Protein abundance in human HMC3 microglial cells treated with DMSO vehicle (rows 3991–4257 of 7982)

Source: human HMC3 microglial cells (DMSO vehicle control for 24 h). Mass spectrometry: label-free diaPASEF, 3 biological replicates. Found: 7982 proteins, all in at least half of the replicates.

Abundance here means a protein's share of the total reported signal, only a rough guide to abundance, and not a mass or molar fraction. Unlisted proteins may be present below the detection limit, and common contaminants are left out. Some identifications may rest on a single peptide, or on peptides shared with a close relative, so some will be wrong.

HSBP1, Heat shock factor-binding protein 1	30 ppm
FARS2, Phenylalanine--tRNA ligase, mitochondrial	30 ppm
EHHADH, Peroxisomal bifunctional enzyme	30 ppm
FAM168A, Protein FAM168A	30 ppm
SMAP, Small acidic protein	30 ppm
CDIPT, CDP-diacylglycerol--inositol 3-phosphatidyltransferase	30 ppm
TRMT2A, tRNA (uracil-5-)-methyltransferase homolog A	30 ppm
PPFIA1, Liprin-alpha-1	30 ppm
WRAP53, Telomerase Cajal body protein 1	30 ppm
MAP7D3, MAP7 domain-containing protein 3	30 ppm
INO80C, INO80 complex subunit C	30 ppm
NOTCH1/NOTCH2, Neurogenic locus notch homolog protein 1	30 ppm
RGS7, Regulator of G-protein signaling 7	30 ppm
ABCB10, ATP-binding cassette sub-family B member 10, mitochondrial	30 ppm
IKBKG, NF-kappa-B essential modulator	30 ppm
KISS1, Metastasis-suppressor KiSS-1	30 ppm
TSG101, Tumor susceptibility gene 101 protein	30 ppm
COMMD3, COMM domain-containing protein 3	30 ppm
XPO4, Exportin-4	30 ppm
RAB3D/RAB3B, Ras-related protein Rab-3D	30 ppm
ERCC6L, DNA excision repair protein ERCC-6-like	30 ppm
NME3, Nucleoside diphosphate kinase 3	30 ppm
UBE2J1, Ubiquitin-conjugating enzyme E2 J1	30 ppm
ARB2A, Cotranscriptional regulator ARB2A	30 ppm
SIRT5, NAD-dependent protein deacylase sirtuin-5, mitochondrial	30 ppm
PHF10, PHD finger protein 10	30 ppm
MGAT2, Alpha-1,6-mannosyl-glycoprotein 2-beta-N-acetylglucosaminyltransferase	30 ppm
PSMD10, 26S proteasome non-ATPase regulatory subunit 10	30 ppm
AGPAT2, 1-acyl-sn-glycerol-3-phosphate acyltransferase beta	29 ppm
DOHH, Deoxyhypusine hydroxylase	29 ppm
MLST8, Target of rapamycin complex subunit LST8	29 ppm
VPS37B, Vacuolar protein sorting-associated protein 37B	29 ppm
COMMD10, COMM domain-containing protein 10	29 ppm
TMUB1, Transmembrane and ubiquitin-like domain-containing protein 1	29 ppm
GMPR, GMP reductase 1	29 ppm
INPP5K, Inositol polyphosphate 5-phosphatase K	29 ppm
CCS, Copper chaperone for superoxide dismutase	29 ppm
MPP2, MAGUK p55 subfamily member 2	29 ppm
CAND2/CAND1, Cullin-associated NEDD8-dissociated protein 2	29 ppm
MED16, Mediator of RNA polymerase II transcription subunit 16	29 ppm
C1orf198, Uncharacterized protein C1orf198	29 ppm
PDE4DIP, Myomegalin	29 ppm
SLMAP, Sarcolemmal membrane-associated protein	29 ppm
EARS2, Nondiscriminating glutamyl-tRNA synthetase EARS2, mitochondrial	29 ppm
GARS1, Glycine--tRNA ligase	29 ppm
SLK, STE20-like serine/threonine-protein kinase	29 ppm
CCNT1, Cyclin-T1	29 ppm
NDE1, Nuclear distribution protein nudE homolog 1	29 ppm
PIGG, GPI ethanolamine phosphate transferase 2, catalytic subunit	29 ppm
NEK7, Serine/threonine-protein kinase Nek7	29 ppm
ERCC6, Chimeric ERCC6-PGBD3 protein	29 ppm
ICMT, Protein-S-isoprenylcysteine O-methyltransferase	29 ppm
TAX1BP1, Tax1-binding protein 1	29 ppm
ORMDL3/ORMDL1, ORM1-like protein 3	29 ppm
SIPA1L1, Signal-induced proliferation-associated 1-like protein 1	29 ppm
PRPSAP1, Phosphoribosyl pyrophosphate synthase-associated protein 1	29 ppm
WASHC4, WASH complex subunit 4	29 ppm
JADE1, Protein Jade-1	29 ppm
FAM3A, Protein FAM3A	29 ppm
GSTM3/GSTM2, Glutathione S-transferase Mu 3	29 ppm
VPS33A, Vacuolar protein sorting-associated protein 33A	29 ppm
ARSA, Arylsulfatase A	29 ppm
RBM38, RNA-binding protein 38	29 ppm
ARFGEF2/ARFGEF1, Brefeldin A-inhibited guanine nucleotide-exchange protein 2	29 ppm
TMEM263, Transmembrane protein 263	29 ppm
HOMER3, Homer protein homolog 3	29 ppm
ECPAS, Proteasome adapter and scaffold protein ECM29	29 ppm
MBD1, Methyl-CpG-binding domain protein 1	29 ppm
SLC20A1, Sodium-dependent phosphate transporter 1	29 ppm
PIAS1, E3 SUMO-protein ligase PIAS1	29 ppm
IDI1, Isopentenyl-diphosphate Delta-isomerase 1	29 ppm
TACC3, Transforming acidic coiled-coil-containing protein 3	29 ppm
GATC, Glutamyl-tRNA(Gln) amidotransferase subunit C, mitochondrial	29 ppm
MSANTD3, Myb/SANT-like DNA-binding domain-containing protein 3	29 ppm
TMEM106B, Transmembrane protein 106B	29 ppm
PCDHGC3/PCDHGA11, Protocadherin gamma-C3	29 ppm
NGRN, Neugrin	29 ppm
RREB1, Ras-responsive element-binding protein 1	29 ppm
GTF2B, Transcription initiation factor IIB	29 ppm
MCTS1, Malignant T-cell-amplified sequence 1	29 ppm
GPATCH11, G patch domain-containing protein 11	29 ppm
GMNN, Geminin	29 ppm
GSR, Glutathione reductase, mitochondrial	29 ppm
PRADC1, Protease-associated domain-containing protein 1	29 ppm
PEX16, Peroxisomal membrane protein PEX16	29 ppm
EXT2, Exostosin-2	29 ppm
FUT8, Alpha-(1,6)-fucosyltransferase	29 ppm
EXOC3, Exocyst complex component 3	29 ppm
SARS2, Serine--tRNA ligase, mitochondrial	29 ppm
DPM3, Dolichol-phosphate mannosyltransferase subunit 3	29 ppm
B4GALT4, Beta-1,4-galactosyltransferase 4	29 ppm
EP400, E1A-binding protein p400	28 ppm
UGGT2/UGGT1, UDP-glucose:glycoprotein glucosyltransferase 2	28 ppm
ADAM15, Disintegrin and metalloproteinase domain-containing protein 15	28 ppm
BOLA3, BolA-like protein 3	28 ppm
ZMAT2, Zinc finger matrin-type protein 2	28 ppm
DCK, Deoxycytidine kinase	28 ppm
CDR2L, Cerebellar degeneration-related protein 2-like	28 ppm
TERF2IP, Telomeric repeat-binding factor 2-interacting protein 1	28 ppm
C17orf75, Protein Njmu-R1	28 ppm
PPP1R7, Protein phosphatase 1 regulatory subunit 7	28 ppm
TMEM222, Transmembrane protein 222	28 ppm
NAGPA, N-acetylglucosamine-1-phosphodiester alpha-N-acetylglucosaminidase	28 ppm
HNF1B, Hepatocyte nuclear factor 1-beta	28 ppm
ALG11, GDP-Man:Man(3)GlcNAc(2)-PP-Dol alpha-1,2-mannosyltransferase	28 ppm
PTP4A1, Protein tyrosine phosphatase type IVA 1	28 ppm
PPP3R1, Calcineurin subunit B type 1	28 ppm
MT1E, Metallothionein-1E	28 ppm
POLR1E, DNA-directed RNA polymerase I subunit RPA49	28 ppm
ALDH5A1, Succinate-semialdehyde dehydrogenase, mitochondrial	28 ppm
ADSS2, Adenylosuccinate synthetase isozyme 2	28 ppm
FMNL3/FMNL2, Formin-like protein 3	28 ppm
STEAP3, Metalloreductase STEAP3	28 ppm
TTC17, Tetratricopeptide repeat protein 17	28 ppm
TOP3B/TOP3A, DNA topoisomerase 3-beta-1	28 ppm
FAT1, Protocadherin Fat 1	28 ppm
STBD1, Starch-binding domain-containing protein 1	28 ppm
ZNF512, Zinc finger protein 512	28 ppm
GUK1, Guanylate kinase	28 ppm
SKIC3, Superkiller complex protein 3	28 ppm
NDUFA11, NADH dehydrogenase [ubiquinone] 1 alpha subcomplex subunit 11	28 ppm
BRI3BP, BRI3-binding protein	28 ppm
CREBBP, CREB-binding protein	28 ppm
MBTPS1, Membrane-bound transcription factor site-1 protease	28 ppm
SPATA20, Spermatogenesis-associated protein 20	28 ppm
CDKN1A, Cyclin-dependent kinase inhibitor 1	28 ppm
OTUD4, OTU domain-containing protein 4	28 ppm
CHMP2B, Charged multivesicular body protein 2b	28 ppm
RBM23, Probable RNA-binding protein 23	28 ppm
TFE3, Transcription factor E3	28 ppm
WIZ, Protein Wiz	28 ppm
TRIM26, Tripartite motif-containing protein 26	28 ppm
DNAJB14, DnaJ homolog subfamily B member 14	28 ppm
ITPR2/ITPR3/ITPR1, Inositol 1,4,5-trisphosphate-gated calcium channel ITPR2	28 ppm
MED17, Mediator of RNA polymerase II transcription subunit 17	28 ppm
ZMYM4, Zinc finger MYM-type protein 4	28 ppm
HSD17B8, (3R)-3-hydroxyacyl-CoA dehydrogenase	28 ppm
USP8, Ubiquitin carboxyl-terminal hydrolase 8	28 ppm
CDC42BPA/CDC42BPB, Serine/threonine-protein kinase MRCK alpha	28 ppm
ARL1, ADP-ribosylation factor-like protein 1	28 ppm
LRRC58, Leucine-rich repeat-containing protein 58	28 ppm
NXT1, NTF2-related export protein 1	28 ppm
ELMO2, Engulfment and cell motility protein 2	28 ppm
TAF10, Transcription initiation factor TFIID subunit 10	28 ppm
UBE2O, (E3-independent) E2 ubiquitin-conjugating enzyme	28 ppm
JAKMIP3, Janus kinase and microtubule-interacting protein 3	28 ppm
PDF, Peptide deformylase, mitochondrial	28 ppm
NAT14, Probable N-acetyltransferase 14	28 ppm
INTS12, Integrator complex subunit 12	28 ppm
PCYT1A, Choline-phosphate cytidylyltransferase A	28 ppm
SLC39A3, Zinc transporter ZIP3	28 ppm
EXOSC2, Exosome complex component RRP4	28 ppm
TMEM131, Transmembrane protein 131	28 ppm
LRCH3, DISP complex protein LRCH3	28 ppm
COPS6, COP9 signalosome complex subunit 6	28 ppm
NOA1, Nitric oxide-associated protein 1	28 ppm
GM2A, Ganglioside GM2 activator	28 ppm
PTPRA, Receptor-type tyrosine-protein phosphatase alpha	28 ppm
HIP1R, Huntingtin-interacting protein 1-related protein	28 ppm
DHTKD1, 2-oxoadipate dehydrogenase complex component E1	28 ppm
PRXL2C, Peroxiredoxin-like 2C	28 ppm
TSPAN31, Tetraspanin-31	28 ppm
SBDS, Ribosome maturation protein SBDS	27 ppm
UQCC4, Ubiquinol-cytochrome c reductase complex assembly factor 4	27 ppm
UBA5, Ubiquitin-like modifier-activating enzyme 5	27 ppm
SPG21, Maspardin	27 ppm
EIF2B5, Translation initiation factor eIF2B subunit epsilon	27 ppm
SERINC1, Serine incorporator 1	27 ppm
DAG1, Dystroglycan 1	27 ppm
PAXX, Protein PAXX	27 ppm
NUDT9, ADP-ribose pyrophosphatase, mitochondrial	27 ppm
CENPH, Centromere protein H	27 ppm
COL7A1, Collagen alpha-1(VII) chain	27 ppm
CXADR, Coxsackievirus and adenovirus receptor	27 ppm
CEP350, Centrosome-associated protein 350	27 ppm
MTIF2, Translation initiation factor IF-2, mitochondrial	27 ppm
FARP1, FERM, ARHGEF and pleckstrin domain-containing protein 1	27 ppm
NIBAN1, Protein Niban 1	27 ppm
SNX5, Sorting nexin-5	27 ppm
SNX27, Sorting nexin-27	27 ppm
NLRC3, NLR family CARD domain-containing protein 3	27 ppm
RGS10, Regulator of G-protein signaling 10	27 ppm
TIMM22, Mitochondrial import inner membrane translocase subunit Tim22	27 ppm
POLR3F, DNA-directed RNA polymerase III subunit RPC6	27 ppm
ABCB1, ATP-dependent translocase ABCB1	27 ppm
CZIB, CXXC motif containing zinc binding protein	27 ppm
FDX2, Ferredoxin-2, mitochondrial	27 ppm
SYT10, Synaptotagmin-10	27 ppm
UPF3B, Regulator of nonsense transcripts 3B	27 ppm
RAB33B, Ras-related protein Rab-33B	27 ppm
GON4L, GON-4-like protein	27 ppm
RAB24, Ras-related protein Rab-24	27 ppm
KDSR, 3-ketodihydrosphingosine reductase	27 ppm
PNMA2, Paraneoplastic antigen Ma2	27 ppm
RNF181, E3 ubiquitin-protein ligase RNF181	27 ppm
TOR4A, Torsin-4A	27 ppm
WDR70, WD repeat-containing protein 70	27 ppm
XRN1, 5'-3' exoribonuclease 1	27 ppm
OGA, Protein O-GlcNAcase	27 ppm
STEEP1, STING ER exit protein	27 ppm
EIF2B3, Translation initiation factor eIF2B subunit gamma	27 ppm
OXSM, 3-oxoacyl-[acyl-carrier-protein] synthase, mitochondrial	27 ppm
ACTR10, Actin-related protein 10	27 ppm
ZNF674, Zinc finger protein 674	27 ppm
MGAT4B, Alpha-1,3-mannosyl-glycoprotein 4-beta-N-acetylglucosaminyltransferase B	27 ppm
ZNG1F/ZNG1C/ZNG1E/…, Zinc-regulated GTPase metalloprotein activator 1F	27 ppm
PEX11B, Peroxisomal membrane protein 11B	27 ppm
HAUS6, HAUS augmin-like complex subunit 6	27 ppm
DGKA, Diacylglycerol kinase alpha	27 ppm
D2HGDH, D-2-hydroxyglutarate dehydrogenase, mitochondrial	27 ppm
TGM2, Protein-glutamine gamma-glutamyltransferase 2	27 ppm
TAP1, Antigen peptide transporter 1	27 ppm
NDUFAF7, Protein arginine methyltransferase NDUFAF7, mitochondrial	27 ppm
TSR2, Pre-rRNA-processing protein TSR2 homolog	27 ppm
THOC6, THO complex subunit 6	27 ppm
TMEM65, Transmembrane protein 65	27 ppm
BORCS6, BLOC-1-related complex subunit 6	27 ppm
STRIP1, Striatin-interacting protein 1	27 ppm
RNF126, E3 ubiquitin-protein ligase RNF126	27 ppm
CDK2AP1, Cyclin-dependent kinase 2-associated protein 1	27 ppm
MIS12, Protein MIS12 homolog	27 ppm
HJURP, Holliday junction recognition protein	27 ppm
DPP7, Dipeptidyl peptidase 2	27 ppm
MTX3, Metaxin-3	27 ppm
TCTN3, Tectonic-3	27 ppm
ABRAXAS2, BRISC complex subunit Abraxas 2	27 ppm
SFXN2, Sideroflexin-2	27 ppm
RPP14, Ribonuclease P protein subunit p14	27 ppm
WNT5A/WNT5B, Protein Wnt-5a	26 ppm
DYNLT3, Dynein light chain Tctex-type 3	26 ppm
BRWD1, Bromodomain and WD repeat-containing protein 1	26 ppm
MTA3, Metastasis-associated protein MTA3	26 ppm
PNISR, Arginine/serine-rich protein PNISR	26 ppm
MYO1E, Unconventional myosin-Ie	26 ppm
MED29, Mediator of RNA polymerase II transcription subunit 29	26 ppm
CELSR1, Cadherin EGF LAG seven-pass G-type receptor 1	26 ppm
PDK2, [Pyruvate dehydrogenase (acetyl-transferring)] kinase isozyme 2, mitochondrial	26 ppm
STAT2, Signal transducer and activator of transcription 2	26 ppm
RAD51AP1, RAD51-associated protein 1	26 ppm
PPM1B/PPM1A, Protein phosphatase 1B	26 ppm
CD276, CD276 antigen	26 ppm
YIPF6, Protein YIPF6	26 ppm
TBC1D10B, TBC1 domain family member 10B	26 ppm
EXOC4, Exocyst complex component 4	26 ppm
APC, Adenomatous polyposis coli protein	26 ppm
LOXL3, Lysyl oxidase homolog 3	26 ppm
LPCAT4, Lysophospholipid acyltransferase LPCAT4	26 ppm
PCNT, Pericentrin	26 ppm
DNAJC15, DnaJ homolog subfamily C member 15	26 ppm
NUDT1, Oxidized purine nucleoside triphosphate hydrolase	26 ppm
NAA40, N-alpha-acetyltransferase 40	26 ppm
LSM5, U6 snRNA-associated Sm-like protein LSm5	26 ppm
SNX19, Sorting nexin-19	26 ppm
ATXN10, Ataxin-10	26 ppm
TPST2, Protein-tyrosine sulfotransferase 2	26 ppm
PRKRIP1, PRKR-interacting protein 1	26 ppm
SYNE3, Nesprin-3	26 ppm
ATF6B, Cyclic AMP-dependent transcription factor ATF-6 beta	26 ppm
SIKE1, Suppressor of IKBKE 1	26 ppm
COASY, Bifunctional coenzyme A synthase	26 ppm
NR2C2, Nuclear receptor subfamily 2 group C member 2	26 ppm
SMARCAD1, SWI/SNF-related matrix-associated actin-dependent regulator of chromatin subfamily A containing DEAD/H box 1	26 ppm
ANKRD17, Ankyrin repeat domain-containing protein 17	26 ppm
BACH1, Transcription regulator protein BACH1	26 ppm
ORC3, Origin recognition complex subunit 3	26 ppm
CTDSP1, Carboxy-terminal domain RNA polymerase II polypeptide A small phosphatase 1	26 ppm
BCR, Breakpoint cluster region protein	26 ppm